**Clec11a C-type lectin domain family 11 member A in Rattus norvegicus**

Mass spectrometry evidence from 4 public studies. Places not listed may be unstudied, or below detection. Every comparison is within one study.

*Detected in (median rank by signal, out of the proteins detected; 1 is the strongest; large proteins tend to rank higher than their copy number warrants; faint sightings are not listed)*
cochlea  #1100 of 2000 (1 study)
RCS cells  #1500 of 3400 (1 study)

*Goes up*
3 h after oleic acid vs before treatment [lung tissue of rats]: 2.1-fold (n=3)
6 h after oleic acid vs before treatment [lung tissue of rats]: 1.7-fold (n=3)

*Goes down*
Torin1 vs untreated, Fam134a/b/c triple knockout [rat RCS chondrosarcoma cells]: 1.5-fold (n=4)

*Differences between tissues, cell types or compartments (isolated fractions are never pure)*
defect callus with scaffold vs contralateral bone, non-diabetic rats, 21 days [femoral bone tissue of rats]: 2-fold lower (n=4)
defect callus with scaffold vs contralateral bone, diabetic rats, 21 days [femoral bone tissue of rats]: 1.6-fold lower (n=4)